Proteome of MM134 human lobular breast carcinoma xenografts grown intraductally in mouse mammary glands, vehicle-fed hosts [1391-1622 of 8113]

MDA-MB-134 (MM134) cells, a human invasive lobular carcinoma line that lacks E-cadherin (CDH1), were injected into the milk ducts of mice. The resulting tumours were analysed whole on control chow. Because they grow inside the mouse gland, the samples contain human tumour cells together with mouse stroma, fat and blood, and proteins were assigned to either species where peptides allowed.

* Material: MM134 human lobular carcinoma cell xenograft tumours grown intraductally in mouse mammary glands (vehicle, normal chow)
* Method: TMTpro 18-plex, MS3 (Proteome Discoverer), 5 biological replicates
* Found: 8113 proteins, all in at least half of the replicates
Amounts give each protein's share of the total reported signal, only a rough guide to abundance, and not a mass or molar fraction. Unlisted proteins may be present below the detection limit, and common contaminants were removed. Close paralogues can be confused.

| Gene | Protein id | Name | Organism | Abundance (%) |
| --- | --- | --- | --- | --- |
| CTPS2 | Q9NRF8 | CTP synthase 2 | Homo sapiens | 0.019 |
| C4A | P0C0L4 | Complement C4-A | Homo sapiens | 0.019 |
| GNPDA1 | P46926 | Glucosamine-6-phosphate deaminase 1 | Homo sapiens | 0.019 |
| KRT7 | P08729 | Keratin, type II cytoskeletal 7 | Homo sapiens | 0.019 |
| NANS | Q9NR45 | N-acetylneuraminate-9-phosphate synthase | Homo sapiens | 0.019 |
| NELFB | Q8WX92 | Negative elongation factor B | Homo sapiens | 0.019 |
| HSPA2 | P54652 | Heat shock-related 70 kDa protein 2 | Homo sapiens | 0.019 |
| POLR1G | O15446 | DNA-directed RNA polymerase I subunit RPA34 | Homo sapiens | 0.019 |
| Rbpj | P31266 | Recombining binding protein suppressor of hairless | Mus musculus | 0.019 |
| ACP1 | P24666 | Low molecular weight phosphotyrosine protein phosphatase | Homo sapiens | 0.019 |
| Blvrb | Q923D2 | Flavin reductase (NADPH) | Mus musculus | 0.019 |
| CTNND1 | O60716 | Catenin delta-1 | Homo sapiens | 0.019 |
| MRPL37 | Q9BZE1 | Large ribosomal subunit protein mL37 | Homo sapiens | 0.019 |
| Hmgn5 | Q9JL35 | High mobility group nucleosome-binding domain-containing protein 5 | Mus musculus | 0.019 |
| RAVER1 | Q8IY67 | Ribonucleoprotein PTB-binding 1 | Homo sapiens | 0.019 |
| RBKS | Q9H477 | Ribokinase | Homo sapiens | 0.019 |
| RANGAP1 | P46060 | Ran GTPase-activating protein 1 | Homo sapiens | 0.019 |
| MRPL39 | Q9NYK5 | Large ribosomal subunit protein mL39 | Homo sapiens | 0.019 |
| THOC2 | Q8NI27 | THO complex subunit 2 | Homo sapiens | 0.019 |
| CLPP | Q16740 | ATP-dependent Clp protease proteolytic subunit, mitochondrial | Homo sapiens | 0.019 |
| SART3 | Q15020 | Spliceosome associated factor 3, U4/U6 recycling protein | Homo sapiens | 0.019 |
| DHTKD1 | Q96HY7 | 2-oxoadipate dehydrogenase complex component E1 | Homo sapiens | 0.019 |
| PSMD13 | Q9UNM6 | 26S proteasome non-ATPase regulatory subunit 13 | Homo sapiens | 0.019 |
| XXYLT1 | Q8NBI6 | Xyloside xylosyltransferase 1 | Homo sapiens | 0.019 |
| EIF3H | O15372 | Eukaryotic translation initiation factor 3 subunit H | Homo sapiens | 0.019 |
| PGD | P52209 | 6-phosphogluconate dehydrogenase, decarboxylating | Homo sapiens | 0.019 |
| MTRR | Q9UBK8 | Methionine synthase reductase | Homo sapiens | 0.019 |
| SCAF8 | Q9UPN6 | SR-related and CTD-associated factor 8 | Homo sapiens | 0.019 |
| DMAC2L | Q99766 | ATP synthase subunit s, mitochondrial | Homo sapiens | 0.019 |
| CCAR2 | Q8N163 | Cell cycle and apoptosis regulator protein 2 | Homo sapiens | 0.019 |
| SEH1L | Q96EE3 | Nucleoporin SEH1 | Homo sapiens | 0.019 |
| Ppa1 | Q9D819 | Inorganic pyrophosphatase | Mus musculus | 0.019 |
| PGRMC2 | O15173 | Membrane-associated progesterone receptor component 2 | Homo sapiens | 0.019 |
| ELP1 | O95163 | Elongator complex protein 1 | Homo sapiens | 0.019 |
| PPP2R2A | P63151 | Serine/threonine-protein phosphatase 2A 55 kDa regulatory subunit B alpha isoform | Homo sapiens | 0.019 |
| EIF5 | P55010 | Eukaryotic translation initiation factor 5 | Homo sapiens | 0.019 |
| PPID | Q08752 | Peptidyl-prolyl cis-trans isomerase D | Homo sapiens | 0.019 |
| ARL1 | P40616 | ADP-ribosylation factor-like protein 1 | Homo sapiens | 0.019 |
| PAPSS1 | O43252 | Bifunctional 3'-phosphoadenosine 5'-phosphosulfate synthase 1 | Homo sapiens | 0.019 |
| SYMPK | Q92797 | Symplekin | Homo sapiens | 0.019 |
| CSNK2A1 | P68400 | Casein kinase II subunit alpha | Homo sapiens | 0.019 |
| Gpx4 | O70325 | Phospholipid hydroperoxide glutathione peroxidase GPX4 | Mus musculus | 0.019 |
| ZNF185 | O15231 | Zinc finger protein 185 | Homo sapiens | 0.019 |
| CDC42BPB | Q9Y5S2 | Serine/threonine-protein kinase MRCK beta | Homo sapiens | 0.019 |
| SEPTIN10 | Q9P0V9 | Septin-10 | Homo sapiens | 0.019 |
| Hexb | P20060 | Beta-hexosaminidase subunit beta | Mus musculus | 0.019 |
| Hspd1 | P63038 | 60 kDa heat shock protein, mitochondrial | Mus musculus | 0.019 |
| RMDN1 | Q96DB5 | Regulator of microtubule dynamics protein 1 | Homo sapiens | 0.019 |
| AKR7A2 | O43488 | Aflatoxin B1 aldehyde reductase member 2 | Homo sapiens | 0.019 |
| C17orf75 | Q9HAS0 | Protein Njmu-R1 | Homo sapiens | 0.019 |
| EIF2AK2 | P19525 | Interferon-induced, double-stranded RNA-activated protein kinase | Homo sapiens | 0.019 |
| STAT1 | P42224 | Signal transducer and activator of transcription 1-alpha/beta | Homo sapiens | 0.019 |
| TPT1 | P13693 | Translationally-controlled tumor protein | Homo sapiens | 0.019 |
| Mtdh | Q80WJ7 | Protein LYRIC | Mus musculus | 0.019 |
| NOP56 | O00567 | Nucleolar protein 56 | Homo sapiens | 0.019 |
| Tnks1bp1 | P58871 | 182 kDa tankyrase-1-binding protein | Mus musculus | 0.019 |
| SRA1 | Q9HD15 | Steroid receptor RNA activator 1 | Homo sapiens | 0.019 |
| LANCL2 | Q9NS86 | LanC-like protein 2 | Homo sapiens | 0.019 |
| FKBP15 | Q5T1M5 | FK506-binding protein 15 | Homo sapiens | 0.018 |
| PDAP1 | Q13442 | 28 kDa heat- and acid-stable phosphoprotein | Homo sapiens | 0.018 |
| Msn | P26041 | Moesin | Mus musculus | 0.018 |
| Clpx | Q9JHS4 | ATP-dependent clpX-like chaperone, mitochondrial | Mus musculus | 0.018 |
| SLC25A24 | Q6NUK1 | Mitochondrial adenyl nucleotide antiporter SLC25A24 | Homo sapiens | 0.018 |
| CRNKL1 | Q9BZJ0 | Crooked neck-like protein 1 | Homo sapiens | 0.018 |
| S100a10 | P08207 | Protein S100-A10 | Mus musculus | 0.018 |
| PPAT | Q06203 | Amidophosphoribosyltransferase | Homo sapiens | 0.018 |
| PLCD4 | Q9BRC7 | 1-phosphatidylinositol 4,5-bisphosphate phosphodiesterase delta-4 | Homo sapiens | 0.018 |
| SLC4A2 | P04920 | Anion exchange protein 2 | Homo sapiens | 0.018 |
| Rplp2 | P99027 | Large ribosomal subunit protein P2 | Mus musculus | 0.018 |
| PYGL | P06737 | Glycogen phosphorylase, liver form | Homo sapiens | 0.018 |
| ETFDH | Q16134 | Electron transfer flavoprotein-ubiquinone oxidoreductase, mitochondrial | Homo sapiens | 0.018 |
| NAA15 | Q9BXJ9 | N-alpha-acetyltransferase 15, NatA auxiliary subunit | Homo sapiens | 0.018 |
| MRPL9 | Q9BYD2 | Large ribosomal subunit protein bL9m | Homo sapiens | 0.018 |
| CRYZL1 | O95825 | Quinone oxidoreductase-like protein 1 | Homo sapiens | 0.018 |
| SUPV3L1 | Q8IYB8 | ATP-dependent RNA helicase SUPV3L1, mitochondrial | Homo sapiens | 0.018 |
| EXOC2 | Q96KP1 | Exocyst complex component 2 | Homo sapiens | 0.018 |
| Serpinb1a | Q9D154 | Leukocyte elastase inhibitor A | Mus musculus | 0.018 |
| SUGP2 | Q8IX01 | SURP and G-patch domain-containing protein 2 | Homo sapiens | 0.018 |
| AQR | O60306 | RNA helicase aquarius | Homo sapiens | 0.018 |
| KDM1B | Q8NB78 | Lysine-specific histone demethylase 2 | Homo sapiens | 0.018 |
| Setd7 | Q8VHL1 | Histone-lysine N-methyltransferase SETD7 | Mus musculus | 0.018 |
| CYB5R1 | Q9UHQ9 | NADH-cytochrome b5 reductase 1 | Homo sapiens | 0.018 |
| CALD1 | Q05682 | Caldesmon | Homo sapiens | 0.018 |
| Cstb | Q62426 | Cystatin-B | Mus musculus | 0.018 |
| Apoh | Q01339 | Beta-2-glycoprotein 1 | Mus musculus | 0.018 |
| PSMD5 | Q16401 | 26S proteasome non-ATPase regulatory subunit 5 | Homo sapiens | 0.018 |
| Hebp1 | Q9R257 | Heme-binding protein 1 | Mus musculus | 0.018 |
| CHLSN | Q9BRJ6 | Protein cholesin | Homo sapiens | 0.018 |
| ATP5F1A | P25705 | ATP synthase F(1) complex subunit alpha, mitochondrial | Homo sapiens | 0.018 |
| TXNRD2 | Q9NNW7 | Thioredoxin reductase 2, mitochondrial | Homo sapiens | 0.018 |
| CBX5 | P45973 | Chromobox protein homolog 5 | Homo sapiens | 0.018 |
| MSH2 | P43246 | DNA mismatch repair protein Msh2 | Homo sapiens | 0.018 |
| GSTM1 | P09488 | Glutathione S-transferase Mu 1 | Homo sapiens | 0.018 |
| ACOT2 | P49753 | Acyl-coenzyme A thioesterase 2, mitochondrial | Homo sapiens | 0.018 |
| Plvap | Q91VC4 | Plasmalemma vesicle-associated protein | Mus musculus | 0.018 |
| EBNA1BP2 | Q99848 | Probable rRNA-processing protein EBP2 | Homo sapiens | 0.018 |
| MRPL46 | Q9H2W6 | Large ribosomal subunit protein mL46 | Homo sapiens | 0.018 |
| GFM1 | Q96RP9 | Elongation factor G, mitochondrial | Homo sapiens | 0.018 |
| DHODH | Q02127 | Dihydroorotate dehydrogenase (quinone), mitochondrial | Homo sapiens | 0.018 |
| Gstp1 | P19157 | Glutathione S-transferase P 1 | Mus musculus | 0.018 |
| ATP5MG | O75964 | ATP synthase F(0) complex subunit g, mitochondrial | Homo sapiens | 0.018 |
| Ppib | P24369 | Peptidyl-prolyl cis-trans isomerase B | Mus musculus | 0.018 |
| RAI14 | Q9P0K7 | Ankycorbin | Homo sapiens | 0.018 |
| MYL12B | O14950 | Myosin regulatory light chain 12B | Homo sapiens | 0.018 |
| ISYNA1 | Q9NPH2 | Inositol-3-phosphate synthase 1 | Homo sapiens | 0.018 |
| Ctsz | Q9WUU7 | Cathepsin Z | Mus musculus | 0.018 |
| TOMM34 | Q15785 | Mitochondrial import receptor subunit TOM34 | Homo sapiens | 0.018 |
| WBP11 | Q9Y2W2 | WW domain-binding protein 11 | Homo sapiens | 0.018 |
| C2CD5 | Q86YS7 | C2 domain-containing protein 5 | Homo sapiens | 0.018 |
| Eef2 | P58252 | Elongation factor 2 | Mus musculus | 0.018 |
| Mcam | Q8R2Y2 | Cell surface glycoprotein MUC18 | Mus musculus | 0.018 |
| POLD1 | P28340 | DNA polymerase delta catalytic subunit | Homo sapiens | 0.018 |
| PSMD7 | P51665 | 26S proteasome non-ATPase regulatory subunit 7 | Homo sapiens | 0.018 |
| RTN1 | Q16799 | Reticulon-1 | Homo sapiens | 0.018 |
| RNASET2 | O00584 | Ribonuclease T2 | Homo sapiens | 0.018 |
| TMEM109 | Q9BVC6 | Voltage-gated monoatomic cation channel TMEM109 | Homo sapiens | 0.018 |
| PDXK | O00764 | Pyridoxal kinase | Homo sapiens | 0.018 |
| Ogdh | Q60597 | 2-oxoglutarate dehydrogenase complex component E1 | Mus musculus | 0.018 |
| LANCL1 | O43813 | Glutathione S-transferase LANCL1 | Homo sapiens | 0.018 |
| Taldo1 | Q93092 | Transaldolase | Mus musculus | 0.018 |
| IRF6 | O14896 | Interferon regulatory factor 6 | Homo sapiens | 0.018 |
| Clu | Q06890 | Clusterin | Mus musculus | 0.018 |
| MRPL47 | Q9HD33 | Large ribosomal subunit protein uL29m | Homo sapiens | 0.018 |
| RPS3 | P23396 | Small ribosomal subunit protein uS3 | Homo sapiens | 0.018 |
| RTRAF | Q9Y224 | RNA transcription, translation and transport factor protein | Homo sapiens | 0.018 |
| MT-ND4 | P03905 | NADH-ubiquinone oxidoreductase chain 4 | Homo sapiens | 0.018 |
| DRAP1 | Q14919 | Dr1-associated corepressor | Homo sapiens | 0.018 |
| COQ3 | Q9NZJ6 | Ubiquinone biosynthesis O-methyltransferase, mitochondrial | Homo sapiens | 0.018 |
| FAM20B | O75063 | Glycosaminoglycan xylosylkinase | Homo sapiens | 0.018 |
| RCN2 | Q14257 | Reticulocalbin-2 | Homo sapiens | 0.018 |
| MRTFB | Q9ULH7 | Myocardin-related transcription factor B | Homo sapiens | 0.018 |
| BAG4 | O95429 | BAG family molecular chaperone regulator 4 | Homo sapiens | 0.018 |
| FUBP1 | Q96AE4 | Far upstream element-binding protein 1 | Homo sapiens | 0.018 |
| DNAAF5 | Q86Y56 | Dynein axonemal assembly factor 5 | Homo sapiens | 0.018 |
| AGO1 | Q9UL18 | Protein argonaute-1 | Homo sapiens | 0.018 |
| Fam107b | Q3TGF2 | Protein FAM107B | Mus musculus | 0.018 |
| NIPSNAP3A | Q9UFN0 | Protein NipSnap homolog 3A | Homo sapiens | 0.018 |
| SMARCA1 | P28370 | SWI/SNF-related matrix-associated actin-dependent regulator of chromatin subfamily A member 1 | Homo sapiens | 0.018 |
| HINT2 | Q9BX68 | Adenosine 5'-monophosphoramidase HINT2 | Homo sapiens | 0.018 |
| Rprd1b | Q9CSU0 | Regulation of nuclear pre-mRNA domain-containing protein 1B | Mus musculus | 0.018 |
| CCDC124 | Q96CT7 | Coiled-coil domain-containing protein 124 | Homo sapiens | 0.018 |
| ADD3 | Q9UEY8 | Gamma-adducin | Homo sapiens | 0.018 |
| DLAT | P10515 | Dihydrolipoyllysine-residue acetyltransferase component of pyruvate dehydrogenase complex, mitochondrial | Homo sapiens | 0.018 |
| UGGT1 | Q9NYU2 | UDP-glucose:glycoprotein glucosyltransferase 1 | Homo sapiens | 0.018 |
| Echs1 | Q8BH95 | Enoyl-CoA hydratase, mitochondrial | Mus musculus | 0.018 |
| Fh | P97807 | Fumarate hydratase, mitochondrial | Mus musculus | 0.018 |
| LSM8 | O95777 | U6 snRNA-associated Sm-like protein LSm8 | Homo sapiens | 0.017 |
| FLII | Q13045 | Protein flightless-1 homolog | Homo sapiens | 0.017 |
| CACYBP | Q9HB71 | Calcyclin-binding protein | Homo sapiens | 0.017 |
| RHOT1 | Q8IXI2 | Mitochondrial Rho GTPase 1 | Homo sapiens | 0.017 |
| TXNL1 | O43396 | Thioredoxin-like protein 1 | Homo sapiens | 0.017 |
| ATP6V1C1 | P21283 | V-type proton ATPase subunit C 1 | Homo sapiens | 0.017 |
| LAMTOR5 | O43504 | Ragulator complex protein LAMTOR5 | Homo sapiens | 0.017 |
| WAC | Q9BTA9 | WW domain-containing adapter protein with coiled-coil | Homo sapiens | 0.017 |
| St13 | Q99L47 | Hsc70-interacting protein | Mus musculus | 0.017 |
| RYBP | Q8N488 | RING1 and YY1-binding protein | Homo sapiens | 0.017 |
| PTRHD1 | Q6GMV3 | Putative peptidyl-tRNA hydrolase PTRHD1 | Homo sapiens | 0.017 |
| TERF2IP | Q9NYB0 | Telomeric repeat-binding factor 2-interacting protein 1 | Homo sapiens | 0.017 |
| PNPO | Q9NVS9 | Pyridoxine-5'-phosphate oxidase | Homo sapiens | 0.017 |
| WNK1 | Q9H4A3 | Serine/threonine-protein kinase WNK1 | Homo sapiens | 0.017 |
| Tpr | F6ZDS4 | Nucleoprotein TPR | Mus musculus | 0.017 |
| RPS6KA5 | O75582 | Ribosomal protein S6 kinase alpha-5 | Homo sapiens | 0.017 |
| CRYZ | Q08257 | Quinone oxidoreductase | Homo sapiens | 0.017 |
| EVPL | Q92817 | Envoplakin | Homo sapiens | 0.017 |
| TAF15 | Q92804 | TATA-binding protein-associated factor 2N | Homo sapiens | 0.017 |
| MARS1 | P56192 | Methionine--tRNA ligase, cytoplasmic | Homo sapiens | 0.017 |
| NAGK | Q9UJ70 | N-acetyl-D-glucosamine kinase | Homo sapiens | 0.017 |
| BACC1 | Q8IXM2 | BPTF-associated chromatin complex component 1 | Homo sapiens | 0.017 |
| NUP43 | Q8NFH3 | Nucleoporin Nup43 | Homo sapiens | 0.017 |
| Tmem68 | Q9D850 | DGAT1/2-independent enzyme synthesizing storage lipids | Mus musculus | 0.017 |
| Atp6v0a1 | Q9Z1G4 | V-type proton ATPase 116 kDa subunit a 1 | Mus musculus | 0.017 |
| PIN1 | Q13526 | Peptidyl-prolyl cis-trans isomerase NIMA-interacting 1 | Homo sapiens | 0.017 |
| Inhca | Q9DBD0 | Inhibitor of carbonic anhydrase | Mus musculus | 0.017 |
| SARM1 | Q6SZW1 | NAD(+) hydrolase SARM1 | Homo sapiens | 0.017 |
| RFC1 | P35251 | Replication factor C subunit 1 | Homo sapiens | 0.017 |
| HDHD3 | Q9BSH5 | Haloacid dehalogenase-like hydrolase domain-containing protein 3 | Homo sapiens | 0.017 |
| HYI | Q5T013 | Putative hydroxypyruvate isomerase | Homo sapiens | 0.017 |
| MRPL38 | Q96DV4 | Large ribosomal subunit protein mL38 | Homo sapiens | 0.017 |
| VDAC2 | P45880 | Non-selective voltage-gated ion channel VDAC2 | Homo sapiens | 0.017 |
| Fgg | Q8VCM7 | Fibrinogen gamma chain | Mus musculus | 0.017 |
| EIF2B3 | Q9NR50 | Translation initiation factor eIF2B subunit gamma | Homo sapiens | 0.017 |
| Sp3 | O70494 | Transcription factor Sp3 | Mus musculus | 0.017 |
| UBE2H | P62256 | Ubiquitin-conjugating enzyme E2 H | Homo sapiens | 0.017 |
| Enpep | P16406 | Glutamyl aminopeptidase | Mus musculus | 0.017 |
| H1-1 | P43275 | Histone H1.1 | Mus musculus | 0.017 |
| Kctd12 | Q6WVG3 | BTB/POZ domain-containing protein KCTD12 | Mus musculus | 0.017 |
| ABHD10 | Q9NUJ1 | Palmitoyl-protein thioesterase ABHD10, mitochondrial | Homo sapiens | 0.017 |
| Lta4h | P24527 | Leukotriene A-4 hydrolase | Mus musculus | 0.017 |
| Pc | Q05920 | Pyruvate carboxylase, mitochondrial | Mus musculus | 0.017 |
| SKIC8 | Q9GZS3 | Superkiller complex protein 8 | Homo sapiens | 0.017 |
| HOOK1 | Q9UJC3 | Protein Hook homolog 1 | Homo sapiens | 0.017 |
| PPP1R7 | Q15435 | Protein phosphatase 1 regulatory subunit 7 | Homo sapiens | 0.017 |
| RRP9 | O43818 | U3 small nucleolar RNA-interacting protein 2 | Homo sapiens | 0.017 |
| HMCES | Q96FZ2 | Abasic site processing protein HMCES | Homo sapiens | 0.017 |
| CREBBP | Q92793 | CREB-binding protein | Homo sapiens | 0.017 |
| PFDN1 | O60925 | Prefoldin subunit 1 | Homo sapiens | 0.017 |
| PAXX | Q9BUH6 | Protein PAXX | Homo sapiens | 0.017 |
| SAR1A | Q9NR31 | Small COPII coat GTPase SAR1A | Homo sapiens | 0.017 |
| CHD4 | Q14839 | Chromodomain-helicase-DNA-binding protein 4 | Homo sapiens | 0.017 |
| THUMPD1 | Q9NXG2 | THUMP domain-containing protein 1 | Homo sapiens | 0.017 |
| Vcl | Q64727 | Vinculin | Mus musculus | 0.017 |
| FAM177A1 | Q8N128 | Protein FAM177A1 | Homo sapiens | 0.017 |
| FAM114A2 | Q9NRY5 | Protein FAM114A2 | Homo sapiens | 0.017 |
| DBN1 | Q16643 | Drebrin | Homo sapiens | 0.017 |
| GOLGA1 | Q92805 | Golgin subfamily A member 1 | Homo sapiens | 0.017 |
| C5orf22 | Q49AR2 | UPF0489 protein C5orf22 | Homo sapiens | 0.017 |
| Mgll | O35678 | Monoglyceride lipase | Mus musculus | 0.017 |
| TIPRL | O75663 | TIP41-like protein | Homo sapiens | 0.017 |
| YME1L1 | Q96TA2 | ATP-dependent zinc metalloprotease YME1L1 | Homo sapiens | 0.017 |
| H2-K1 | P01902 | H-2 class I histocompatibility antigen, K-D alpha chain | Mus musculus | 0.017 |
| Znf207 | Q9JMD0 | BUB3-interacting and GLEBS motif-containing protein ZNF207 | Mus musculus | 0.017 |
| KPNA2 | P52292 | Importin subunit alpha-1 | Homo sapiens | 0.017 |
| LIG1 | P18858 | DNA ligase 1 | Homo sapiens | 0.017 |
| RMDN3 | Q96TC7 | Regulator of microtubule dynamics protein 3 | Homo sapiens | 0.017 |
| PPP1R3D | O95685 | Protein phosphatase 1 regulatory subunit 3D | Homo sapiens | 0.017 |
| NDUFAF1 | Q9Y375 | Complex I intermediate-associated protein 30, mitochondrial | Homo sapiens | 0.017 |
| TOX4 | O94842 | TOX high mobility group box family member 4 | Homo sapiens | 0.017 |
| Serpinf2 | Q61247 | Alpha-2-antiplasmin | Mus musculus | 0.017 |
| CDC73 | Q6P1J9 | Parafibromin | Homo sapiens | 0.017 |
| Casq1 | O09165 | Calsequestrin-1 | Mus musculus | 0.017 |
| Hnrnpc | Q9Z204 | Heterogeneous nuclear ribonucleoproteins C1/C2 | Mus musculus | 0.017 |
| MLEC | Q14165 | Malectin | Homo sapiens | 0.017 |
| TMEM132A | Q24JP5 | Transmembrane protein 132A | Homo sapiens | 0.017 |
| TPM3 | P06753 | Tropomyosin alpha-3 chain | Homo sapiens | 0.017 |
| CLINT1 | Q14677 | Clathrin interactor 1 | Homo sapiens | 0.017 |
| Ank1 | Q02357 | Ankyrin-1 | Mus musculus | 0.017 |
| SAAL1 | Q96ER3 | Protein SAAL1 | Homo sapiens | 0.017 |
| IDH1 | O75874 | Isocitrate dehydrogenase [NADP] cytoplasmic | Homo sapiens | 0.017 |
| ARFGEF1 | Q9Y6D6 | Brefeldin A-inhibited guanine nucleotide-exchange protein 1 | Homo sapiens | 0.017 |
| PRR15 | Q8IV56 | Proline-rich protein 15 | Homo sapiens | 0.017 |
| EPS15 | P42566 | Epidermal growth factor receptor substrate 15 | Homo sapiens | 0.017 |
| VWA8 | A3KMH1 | von Willebrand factor A domain-containing protein 8 | Homo sapiens | 0.017 |